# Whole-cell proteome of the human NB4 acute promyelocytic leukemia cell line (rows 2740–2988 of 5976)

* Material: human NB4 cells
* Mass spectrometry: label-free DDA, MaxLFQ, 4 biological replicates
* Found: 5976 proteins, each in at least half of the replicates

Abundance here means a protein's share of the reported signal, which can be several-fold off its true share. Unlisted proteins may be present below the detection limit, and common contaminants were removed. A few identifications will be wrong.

2740. PECAM1 [P16284] | 36 ppm
2741. ATG7 [O95352] | 36 ppm
2742. TTF2 [Q9UNY4] | 36 ppm
2743. RASA3 [Q14644] | 36 ppm
2744. FHL3 [Q13643] | 36 ppm
2745. USP47 [Q96K76] | 36 ppm
2746. OS9 [Q13438] | 36 ppm
2747. NDUFA6 [P56556] | 36 ppm
2748. CCDC43 [Q96MW1] | 36 ppm
2749. MRPL17 [Q9NRX2] | 36 ppm
2750. LRBA [P50851] | 36 ppm
2751. VPS36 [Q86VN1] | 36 ppm
2752. RABL6 [Q3YEC7] | 36 ppm
2753. GSK3B [P49841] | 36 ppm
2754. TRAF3IP3 [Q9Y228] | 36 ppm
2755. PEX11B [O96011] | 36 ppm
2756. GTF2E2 [P29084] | 36 ppm
2757. ZNF451 [Q9Y4E5] | 36 ppm
2758. VPS11 [Q9H270] | 36 ppm
2759. CMTR1 [Q8N1G2] | 36 ppm
2760. HSDL2 [Q6YN16] | 36 ppm
2761. OSBPL5 [Q9H0X9] | 36 ppm
2762. PMM2 [O15305] | 36 ppm
2763. ARFGAP1 [Q8N6T3] | 36 ppm
2764. RANBP3 [Q9H6Z4] | 36 ppm
2765. DSC2 [Q02487] | 36 ppm
2766. NOL7 [Q9UMY1] | 36 ppm
2767. CSNK1A1/CSNK1A1L [P48729] | 36 ppm
2768. SLC25A12 [O75746] | 36 ppm
2769. SYAP1 [Q96A49] | 36 ppm
2770. DNAJC19 [Q96DA6] | 36 ppm
2771. TRIM56 [Q9BRZ2] | 36 ppm
2772. MT-CO3 [P00414] | 35 ppm
2773. LYZ [P61626] | 35 ppm
2774. LRWD1 [Q9UFC0] | 35 ppm
2775. NAGK [Q9UJ70] | 35 ppm
2776. MAP2K4 [P45985] | 35 ppm
2777. SPAG5 [Q96R06] | 35 ppm
2778. PTPN2 [P17706] | 35 ppm
2779. HAUS6 [Q7Z4H7] | 35 ppm
2780. GALM [Q96C23] | 35 ppm
2781. POLA2 [Q14181] | 35 ppm
2782. IPO8 [O15397] | 35 ppm
2783. DNAJB12 [Q9NXW2] | 35 ppm
2784. USP34 [Q70CQ2] | 35 ppm
2785. CRLF3 [Q8IUI8] | 35 ppm
2786. TIMM8A [O60220] | 35 ppm
2787. RSBN1L [Q6PCB5] | 35 ppm
2788. MARS2 [Q96GW9] | 35 ppm
2789. ABRAXAS2 [Q15018] | 35 ppm
2790. AP3M1 [Q9Y2T2] | 35 ppm
2791. CFDP1 [Q9UEE9] | 35 ppm
2792. AURKB [Q96GD4] | 35 ppm
2793. PIP4K2A [P48426] | 35 ppm
2794. STK38L [Q9Y2H1] | 35 ppm
2795. BCL2L13 [Q9BXK5] | 35 ppm
2796. INCENP [Q9NQS7] | 35 ppm
2797. NOL8 [Q76FK4] | 35 ppm
2798. SKIC3 [Q6PGP7] | 35 ppm
2799. HSPBP1 [Q9NZL4] | 35 ppm
2800. CGGBP1 [Q9UFW8] | 35 ppm
2801. NELFE [P18615] | 35 ppm
2802. MARK2 [Q7KZI7] | 35 ppm
2803. LNPEP [Q9UIQ6] | 35 ppm
2804. QTRT1 [Q9BXR0] | 35 ppm
2805. RBM19 [Q9Y4C8] | 35 ppm
2806. GBA1 [P04062] | 35 ppm
2807. DTD1 [Q8TEA8] | 35 ppm
2808. TMEM165 [Q9HC07] | 35 ppm
2809. MRPL9 [Q9BYD2] | 35 ppm
2810. LEMD3 [Q9Y2U8] | 34 ppm
2811. SPTLC2 [O15270] | 34 ppm
2812. RUNX1 [Q01196] | 34 ppm
2813. SDAD1 [Q9NVU7] | 34 ppm
2814. LTV1 [Q96GA3] | 34 ppm
2815. PLK1 [P53350] | 34 ppm
2816. RNGTT [O60942] | 34 ppm
2817. NENF [Q9UMX5] | 34 ppm
2818. PMVK [Q15126] | 34 ppm
2819. SATB1 [Q01826] | 34 ppm
2820. MIPEP [Q99797] | 34 ppm
2821. RBM34 [P42696] | 34 ppm
2822. NSD2 [O96028] | 34 ppm
2823. NFU1 [Q9UMS0] | 34 ppm
2824. INTS5 [Q6P9B9] | 34 ppm
2825. GFUS [Q13630] | 34 ppm
2826. UBE2S [Q16763] | 34 ppm
2827. ORC3 [Q9UBD5] | 34 ppm
2828. PIK3CG [P48736] | 34 ppm
2829. PREX1 [Q8TCU6] | 34 ppm
2830. ATP6V1F [Q16864] | 34 ppm
2831. ARMT1 [Q9H993] | 34 ppm
2832. CHCHD4 [Q8N4Q1] | 34 ppm
2833. TK1 [K7ERV3] | 34 ppm
2834. CST7 [O76096] | 34 ppm
2835. ILVBL [A1L0T0] | 34 ppm
2836. MRPS26 [Q9BYN8] | 34 ppm
2837. RAP2B [P61225] | 34 ppm
2838. GALNT1 [Q10472] | 34 ppm
2839. WIZ [O95785] | 34 ppm
2840. STAG1 [Q8WVM7] | 34 ppm
2841. GGT1 [P19440] | 34 ppm
2842. ARF6 [P62330] | 34 ppm
2843. SNX12 [Q9UMY4] | 33 ppm
2844. NDUFS4 [O43181] | 33 ppm
2845. THUMPD3 [Q9BV44] | 33 ppm
2846. QTRT2 [Q9H974] | 33 ppm
2847. ARL1 [P40616] | 33 ppm
2848. TRAFD1 [O14545] | 33 ppm
2849. NT5C3A [Q9H0P0] | 33 ppm
2850. EXOSC2 [Q13868] | 33 ppm
2851. INTS14 [Q96SY0] | 33 ppm
2852. STAT6 [P42226] | 33 ppm
2853. DHX37 [Q8IY37] | 33 ppm
2854. SMAD4 [Q13485] | 33 ppm
2855. PPP4R1 [Q8TF05] | 33 ppm
2856. RAB32 [Q13637] | 33 ppm
2857. MRPL11 [Q9Y3B7] | 33 ppm
2858. CD320 [Q9NPF0] | 33 ppm
2859. CCNK [O75909] | 33 ppm
2860. ATF1 [P18846] | 33 ppm
2861. BCKDHA [P12694] | 33 ppm
2862. PEA15 [Q15121] | 33 ppm
2863. ACTR8 [Q9H981] | 33 ppm
2864. ACAP2 [Q15057] | 33 ppm
2865. CD82 [P27701] | 33 ppm
2866. PRAM1 [Q96QH2] | 33 ppm
2867. GNA13 [Q14344] | 33 ppm
2868. CEBPE [Q15744] | 33 ppm
2869. MRPS6 [P82932] | 33 ppm
2870. PSMB10 [P40306] | 33 ppm
2871. SMAD3 [P84022] | 33 ppm
2872. STAU2 [Q9NUL3] | 33 ppm
2873. CCM2 [Q9BSQ5] | 33 ppm
2874. SFXN4 [Q6P4A7] | 33 ppm
2875. PITPNA [Q00169] | 33 ppm
2876. PPWD1 [Q96BP3] | 33 ppm
2877. CDC27 [P30260] | 33 ppm
2878. PYCR1 [P32322] | 33 ppm
2879. LRRC8C [Q8TDW0] | 33 ppm
2880. RGS19 [P49795] | 33 ppm
2881. PCLAF [Q15004] | 33 ppm
2882. ARIH1 [Q9Y4X5] | 33 ppm
2883. PIH1D1 [Q9NWS0] | 32 ppm
2884. DPP7 [Q9UHL4] | 32 ppm
2885. DST [Q03001] | 32 ppm
2886. NDUFC2/NDUFC2-KCTD14 [O95298] | 32 ppm
2887. DNAJC10 [Q8IXB1] | 32 ppm
2888. TOR1A [O14656] | 32 ppm
2889. RBM5 [P52756] | 32 ppm
2890. EBF1 [Q9UH73] | 32 ppm
2891. HEXIM1 [O94992] | 32 ppm
2892. BRPF1 [P55201] | 32 ppm
2893. MRPL3 [P09001] | 32 ppm
2894. EXOC8 [Q8IYI6] | 32 ppm
2895. PPIP5K2 [O43314] | 32 ppm
2896. NCBP3 [Q53F19] | 32 ppm
2897. ARMC8 [Q8IUR7] | 32 ppm
2898. THOC7 [Q6I9Y2] | 32 ppm
2899. CELF1 [Q92879] | 32 ppm
2900. SPOUT1 [Q5T280] | 32 ppm
2901. BAG3 [O95817] | 32 ppm
2902. GMPPB [Q9Y5P6] | 32 ppm
2903. COMMD9 [Q9P000] | 32 ppm
2904. PRKD2 [Q9BZL6] | 32 ppm
2905. RALB [P11234] | 32 ppm
2906. MRPL58 [Q14197] | 32 ppm
2907. NBAS [A2RRP1] | 32 ppm
2908. NGDN [Q8NEJ9] | 32 ppm
2909. RER1 [O15258] | 32 ppm
2910. EXOSC5 [Q9NQT4] | 32 ppm
2911. RHOT1 [Q8IXI2] | 32 ppm
2912. MECP2 [P51608] | 32 ppm
2913. SLC2A3/SLC2A14 [P11169] | 32 ppm
2914. MANBA [O00462] | 32 ppm
2915. FNTA [P49354] | 32 ppm
2916. PLXNB2 [O15031] | 32 ppm
2917. DHX29 [Q7Z478] | 32 ppm
2918. MRPS10 [P82664] | 32 ppm
2919. NOP53 [Q9NZM5] | 32 ppm
2920. RIC8A [Q9NPQ8] | 32 ppm
2921. DDX55 [Q8NHQ9] | 32 ppm
2922. CTBP2 [P56545] | 31 ppm
2923. CNTRL [Q7Z7A1] | 31 ppm
2924. CAPN7 [Q9Y6W3] | 31 ppm
2925. RABGGTA [Q92696] | 31 ppm
2926. OTUD6B [Q8N6M0] | 31 ppm
2927. FKBP15 [Q5T1M5] | 31 ppm
2928. PIK3C3 [Q8NEB9] | 31 ppm
2929. CDC23 [Q9UJX2] | 31 ppm
2930. CIT [O14578] | 31 ppm
2931. EP400 [Q96L91] | 31 ppm
2932. ACSF3 [Q4G176] | 31 ppm
2933. CLTB [P09497] | 31 ppm
2934. COA6 [Q5JTJ3] | 31 ppm
2935. FASTKD2 [Q9NYY8] | 31 ppm
2936. COA4 [Q9NYJ1] | 31 ppm
2937. TRAPPC8 [Q9Y2L5] | 31 ppm
2938. COG2 [Q14746] | 31 ppm
2939. MCRIP1 [C9JLW8] | 31 ppm
2940. HK1 [P19367] | 31 ppm
2941. QPRT [Q15274] | 31 ppm
2942. H1-0 [P07305] | 31 ppm
2943. POLR2J/POLR2J2/POLR2J3 [P52435] | 31 ppm
2944. SMC6 [Q96SB8] | 31 ppm
2945. EHMT1 [Q9H9B1] | 31 ppm
2946. NUBP2 [Q9Y5Y2] | 31 ppm
2947. EVL [Q9UI08] | 31 ppm
2948. NFATC2 [Q13469] | 31 ppm
2949. ZCCHC3 [Q9NUD5] | 31 ppm
2950. EIPR1 [Q53HC9] | 31 ppm
2951. CASP1 [P29466] | 31 ppm
2952. MLKL [Q8NB16] | 31 ppm
2953. TCF25 [Q9BQ70] | 31 ppm
2954. NCAPG2 [Q86XI2] | 31 ppm
2955. NUB1 [Q9Y5A7] | 31 ppm
2956. DOHH [Q9BU89] | 31 ppm
2957. NDUFAF2 [Q8N183] | 31 ppm
2958. BIN1 [O00499] | 31 ppm
2959. COIL [P38432] | 31 ppm
2960. ZFP91 [Q96JP5] | 31 ppm
2961. DHODH [Q02127] | 31 ppm
2962. SEC24B [O95487] | 31 ppm
2963. EDEM3 [Q9BZQ6] | 31 ppm
2964. NOL10 [Q9BSC4] | 31 ppm
2965. RAD23A [P54725] | 31 ppm
2966. EIF4EBP2 [Q13542] | 30 ppm
2967. BAG5 [Q9UL15] | 30 ppm
2968. OARD1 [Q9Y530] | 30 ppm
2969. SNAP29 [O95721] | 30 ppm
2970. RBPJ [Q06330] | 30 ppm
2971. SUGP1 [Q8IWZ8] | 30 ppm
2972. IMP4 [Q96G21] | 30 ppm
2973. GTF3C3 [Q9Y5Q9] | 30 ppm
2974. RBBP5 [Q15291] | 30 ppm
2975. ZMYM4 [Q5VZL5] | 30 ppm
2976. ERGIC1 [Q969X5] | 30 ppm
2977. AKAP8L [Q9ULX6] | 30 ppm
2978. LUZP1 [Q86V48] | 30 ppm
2979. VPS51 [Q9UID3] | 30 ppm
2980. CC2D1A [Q6P1N0] | 30 ppm
2981. NDUFB6 [O95139] | 30 ppm
2982. UNCX [A6NJT0] | 30 ppm
2983. ATRIP [Q8WXE1] | 30 ppm
2984. TRMT1L [Q7Z2T5] | 30 ppm
2985. PDPR [Q8NCN5] | 30 ppm
2986. CHAF1A [Q13111] | 30 ppm
2987. ELP3 [Q9H9T3] | 30 ppm
2988. SP3 [Q02447] | 30 ppm